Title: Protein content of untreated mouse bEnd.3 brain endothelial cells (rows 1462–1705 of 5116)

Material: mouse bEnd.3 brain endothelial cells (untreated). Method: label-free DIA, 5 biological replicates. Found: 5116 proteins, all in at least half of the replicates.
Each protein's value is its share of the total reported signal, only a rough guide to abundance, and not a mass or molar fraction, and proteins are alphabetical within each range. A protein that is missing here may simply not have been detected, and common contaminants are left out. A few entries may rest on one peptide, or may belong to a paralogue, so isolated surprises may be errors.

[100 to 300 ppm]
Agps, Alkyldihydroxyacetonephosphate synthase, peroxisomal
Arl8b, ADP-ribosylation factor-like protein 8B
Arln, Sarcoplasmic/endoplasmic reticulum calcium ATPase regulator ARLN
Atp5if1, ATPase inhibitor, mitochondrial
Btf3l4, Transcription factor BTF3 homolog 4
Cdc42bpb, Serine/threonine-protein kinase MRCK beta
Cpped1, Serine/threonine-protein phosphatase CPPED1
Cstf2, Cleavage stimulation factor subunit 2
Ctsa, Lysosomal protective protein
Erlin2, Erlin-2
Esyt2, Extended synaptotagmin-2
Exosc2, Exosome complex component RRP4
Fkbp10, Peptidyl-prolyl cis-trans isomerase FKBP10
Fxr1, RNA-binding protein FXR1
Gja5, Gap junction alpha-5 protein
Hint2, Adenosine 5'-monophosphoramidase HINT2
Hmgcl, Hydroxymethylglutaryl-CoA lyase, mitochondrial
Iars2, Isoleucine--tRNA ligase, mitochondrial
Lmnb2, Lamin-B2
M6pr, Cation-dependent mannose-6-phosphate receptor
Man2b1, Lysosomal alpha-mannosidase
Map2k3, Dual specificity mitogen-activated protein kinase kinase 3
Mcm6, DNA replication licensing factor MCM6
Mpdu1, Mannose-P-dolichol utilization defect 1 protein
Mtx1, Metaxin-1
Nagk, N-acetyl-D-glucosamine kinase
Ncapd2, Condensin complex subunit 1
Ndufa13, NADH dehydrogenase [ubiquinone] 1 alpha subcomplex subunit 13
Nhp2, H/ACA ribonucleoprotein complex subunit 2
Nln, Neurolysin, mitochondrial
Nop16, Nucleolar protein 16
Npepl1, Probable aminopeptidase NPEPL1
Ociad1, OCIA domain-containing protein 1
Plxnd1, Plexin-D1
Pmpca, Mitochondrial-processing peptidase subunit alpha
Preb, Guanine nucleotide-exchange factor SEC12
Prmt5, Protein arginine N-methyltransferase 5
Rab8a, Ras-related protein Rab-8A
Rab8b, Ras-related protein Rab-8B
Ranbp2, E3 SUMO-protein ligase RanBP2
Rap2b, Ras-related protein Rap-2b
Rbm8a, RNA-binding protein 8A
S100a16, Protein S100-A16
Scamp3, Secretory carrier-associated membrane protein 3
Slc35f6, Solute carrier family 35 member F6
Smarca5, SWI/SNF-related matrix-associated actin-dependent regulator of chromatin subfamily A member 5
Snap47, Synaptosomal-associated protein 47
Sorbs1, Sorbin and SH3 domain-containing protein 1
Srpra, Signal recognition particle receptor subunit alpha
Supt6h, Transcription elongation factor SPT6
Tmed2, Transmembrane emp24 domain-containing protein 2
Tmem256, Transmembrane protein 256
Trmt112, Multifunctional methyltransferase subunit TRM112-like protein
Tubg1, Tubulin gamma-1 chain
Ubl4a, Ubiquitin-like protein 4A
Uchl3, Ubiquitin carboxyl-terminal hydrolase isozyme L3
Vac14, Protein VAC14 homolog
Vps29, Vacuolar protein sorting-associated protein 29
Vti1b, Vesicle transport through interaction with t-SNAREs homolog 1B
Zeb1, Zinc finger E-box-binding homeobox 1
Zmpste24, CAAX prenyl protease 1 homolog

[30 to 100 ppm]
Acaca, Acetyl-CoA carboxylase 1
Acat2, Acetyl-CoA acetyltransferase, cytosolic
Acsl5, Long-chain-fatty-acid--CoA ligase 5
Acvrl1, Activin receptor type-1-like
Acyp1, Acylphosphatase-1
Acyp2, Acylphosphatase-2
Adam10, Disintegrin and metalloproteinase domain-containing protein 10
Add1, Alpha-adducin
Adk, Adenosine kinase
Aldh6a1, Methylmalonate-semialdehyde/malonate-semialdehyde dehydrogenase [acylating], mitochondrial
Aldh9a1, 4-trimethylaminobutyraldehyde dehydrogenase
Alg5, Dolichyl-phosphate beta-glucosyltransferase
Ano6, Anoctamin-6
Ap3b1, AP-3 complex subunit beta-1
Apip, Methylthioribulose-1-phosphate dehydratase
Apmap, Adipocyte plasma membrane-associated protein
Arf6, ADP-ribosylation factor 6
Arhgap17, Rho GTPase-activating protein 17
Arid1a, AT-rich interactive domain-containing protein 1A
Arl2, ADP-ribosylation factor-like protein 2
Arl8a, ADP-ribosylation factor-like protein 8A
Atp13a1, Endoplasmic reticulum transmembrane helix translocase
Atp6v0d1, V-type proton ATPase subunit d 1
Bltp3b, Bridge-like lipid transfer protein family member 3B
Ccdc22, Coiled-coil domain-containing protein 22
Ccnd1, G1/S-specific cyclin-D1
Cd151, CD151 antigen
Cdc34, Ubiquitin-conjugating enzyme E2 R1
Ciao2b, Cytosolic iron-sulfur assembly component 2B
Clptm1, Putative lipid scramblase CLPTM1
Coa3, Cytochrome c oxidase assembly factor 3 homolog, mitochondrial
Coasy, Bifunctional coenzyme A synthase
Cops5, COP9 signalosome complex subunit 5
Cpsf6, Cleavage and polyadenylation specificity factor subunit 6
Ctsz, Cathepsin Z
Cul3, Cullin-3
Dbn1, Drebrin
Dchs1, Protocadherin-16
Decr1, 2,4-dienoyl-CoA reductase [(3E)-enoyl-CoA-producing], mitochondrial
Dnajc3, DnaJ homolog subfamily C member 3
Dock1, Dedicator of cytokinesis protein 1
Dpm1, Dolichol-phosphate mannosyltransferase subunit 1
Ecpas, Proteasome adapter and scaffold protein ECM29
Eif2ak2, Interferon-induced, double-stranded RNA-activated protein kinase
Eif2b5, Translation initiation factor eIF2B subunit epsilon
Elmo2, Engulfment and cell motility protein 2
Eng, Endoglin
Ergic1, Endoplasmic reticulum-Golgi intermediate compartment protein 1
Ermp1, Endoplasmic reticulum metallopeptidase 1
Ero1a, ERO1-like protein alpha
Fabp4, Fatty acid-binding protein, adipocyte
Fgd5, FYVE, RhoGEF and PH domain-containing protein 5
Fmnl3, Formin-like protein 3
G3bp2, Ras GTPase-activating protein-binding protein 2
Gaa, Lysosomal alpha-glucosidase
Gda, Guanine deaminase
Gls, Glutaminase kidney isoform, mitochondrial
Gmppb, Mannose-1-phosphate guanylyltransferase catalytic subunit beta
Grcc10, Protein C10
Grk2, Beta-adrenergic receptor kinase 1
Grwd1, Glutamate-rich WD repeat-containing protein 1
Heatr3, HEAT repeat-containing protein 3
Hexb, Beta-hexosaminidase subunit beta
Hibadh, 3-hydroxyisobutyrate dehydrogenase, mitochondrial
Hip1r, Huntingtin-interacting protein 1-related protein
Hmbs, Porphobilinogen deaminase
Hmgb3, High mobility group protein B3
Hnrnpll, Heterogeneous nuclear ribonucleoprotein L-like
Idh2, Isocitrate dehydrogenase [NADP], mitochondrial
Ifit1, Antiviral innate immune response effector IFIT1
Igbp1, Immunoglobulin-binding protein 1
Igf2bp2, Insulin-like growth factor 2 mRNA-binding protein 2
Itgb3, Integrin beta-3
Jpt1, Jupiter microtubule associated homolog 1
Kank3, KN motif and ankyrin repeat domain-containing protein 3
Lrrc47, Leucine-rich repeat-containing protein 47
Luc7l, Putative RNA-binding protein Luc7-like 1
Luc7l2, Putative RNA-binding protein Luc7-like 2
Lzic, Protein LZIC
Map2k6, Dual specificity mitogen-activated protein kinase kinase 6
Mcts1, Malignant T-cell-amplified sequence 1
Memo1, Protein MEMO1
Mesd, LRP chaperone MESD
Mink1, Misshapen-like kinase 1
Mob4, MOB-like protein phocein
Mpst, 3-mercaptopyruvate sulfurtransferase
Mrtfb, Myocardin-related transcription factor B
Mta2, Metastasis-associated protein MTA2
Nae1, NEDD8-activating enzyme E1 regulatory subunit
Ndufa9, NADH dehydrogenase [ubiquinone] 1 alpha subcomplex subunit 9, mitochondrial
Ndufs1, NADH-ubiquinone oxidoreductase 75 kDa subunit, mitochondrial
Necap2, Adaptin ear-binding coat-associated protein 2
Nek9, Serine/threonine-protein kinase Nek9
Nmral1, NmrA-like family domain-containing protein 1
Nop58, Nucleolar protein 58
Nova2, RNA-binding protein Nova-2
Nudt5, ADP-sugar pyrophosphatase
Nup155, Nuclear pore complex protein Nup155
Nup62, Nuclear pore glycoprotein p62
Ogt, UDP-N-acetylglucosamine--peptide N-acetylglucosaminyltransferase 110 kDa subunit
Osbpl8, Oxysterol-binding protein-related protein 8
Parp1, Poly [ADP-ribose] polymerase 1
Pbdc1, Protein PBDC1
Pdcd6, Programmed cell death protein 6
Pdcl3, Phosducin-like protein 3
Pde12, 2',5'-phosphodiesterase 12
Pgghg, Protein-glucosylgalactosylhydroxylysine glucosidase
Piezo1, Piezo-type mechanosensitive ion channel component 1
Pin1, Peptidyl-prolyl cis-trans isomerase NIMA-interacting 1
Pitrm1, Presequence protease, mitochondrial
Pkig, cAMP-dependent protein kinase inhibitor gamma
Plod1, Procollagen-lysine,2-oxoglutarate 5-dioxygenase 1
Ppp4c, Serine/threonine-protein phosphatase 4 catalytic subunit
Ppt1, Palmitoyl-protein thioesterase 1
Prkaa1, 5'-AMP-activated protein kinase catalytic subunit alpha-1
Prpf40a, Pre-mRNA-processing factor 40 homolog A
Ptbp3, Polypyrimidine tract-binding protein 3
Ptprb, Receptor-type tyrosine-protein phosphatase beta
Q6PIU9, Uncharacterized protein FLJ45252 homolog
Rab32, Ras-related protein Rab-32
Rad23a, UV excision repair protein RAD23 homolog A
Rbmxl1, RNA binding motif protein, X-linked-like-1
Rela, Transcription factor p65
Rexo2, Oligoribonuclease, mitochondrial
Rflnb, Refilin-B
S1pr1, Sphingosine 1-phosphate receptor 1
Safb, Scaffold attachment factor B1
Samhd1, Deoxynucleoside triphosphate triphosphohydrolase SAMHD1
Sart3, Spliceosome associated factor 3, U4/U6 recycling protein
Sbds, Ribosome maturation protein SBDS
Scaf8, SR-related and CTD-associated factor 8
Scpep1, Retinoid-inducible serine carboxypeptidase
Sec23ip, SEC23-interacting protein
Selenof, Selenoprotein F
Sephs1, Selenide, water dikinase 1
Septin4, Septin-4
Septin8, Septin-8
Slc12a4, Solute carrier family 12 member 4
Slc25a1, Tricarboxylate transport protein, mitochondrial
Smc4, Structural maintenance of chromosomes protein 4
Snap29, Synaptosomal-associated protein 29
Snrpd1, Small nuclear ribonucleoprotein Sm D1
Snrpf, Small nuclear ribonucleoprotein F
Sord, Sorbitol dehydrogenase
Spcs3, Signal peptidase complex subunit 3
Sqstm1, Sequestosome-1
Srgap2, SLIT-ROBO Rho GTPase-activating protein 2
Strn3, Striatin-3
Sucla2, Succinate--CoA ligase [ADP-forming] subunit beta, mitochondrial
Syap1, Synapse-associated protein 1
Tars3, Threonine--tRNA ligase 2, cytoplasmic
Tbc1d15, TBC1 domain family member 15
Tecr, Very-long-chain enoyl-CoA reductase
Tes, Testin
Tex264, Testis-expressed protein 264 homolog
Tie1, Tyrosine-protein kinase receptor Tie-1
Tmco1, Calcium load-activated calcium channel
Tmem19, Transmembrane protein 19
Tmtc3, Protein O-mannosyl-transferase TMTC3
Tmx3, Protein disulfide-isomerase TMX3
Tnpo2, Transportin-2
Tom1l2, TOM1-like protein 2
Trnt1, CCA tRNA nucleotidyltransferase 1, mitochondrial
Ttc9, Tetratricopeptide repeat protein 9A
Twf2, Twinfilin-2
Tyms, Thymidylate synthase
U2surp, U2 snRNP-associated SURP motif-containing protein
Uba6, Ubiquitin-like modifier-activating enzyme 6
Ube2c, Ubiquitin-conjugating enzyme E2 C
Ube3a, Ubiquitin-protein ligase E3A
Uchl5, Ubiquitin carboxyl-terminal hydrolase isozyme L5
Uqcrb, Cytochrome b-c1 complex subunit 7
Usp47, Ubiquitin carboxyl-terminal hydrolase 47
Vamp2, Vesicle-associated membrane protein 2
Vamp3, Vesicle-associated membrane protein 3
Vbp1, Prefoldin subunit 3
Vps11, Vacuolar protein sorting-associated protein 11 homolog
Vps26c, Vacuolar protein sorting-associated protein 26C
Wdr11, WD repeat-containing protein 11
Wdr48, WD repeat-containing protein 48
Xpo5, Exportin-5
Xrn2, 5'-3' exoribonuclease 2
Yes1, Tyrosine-protein kinase Yes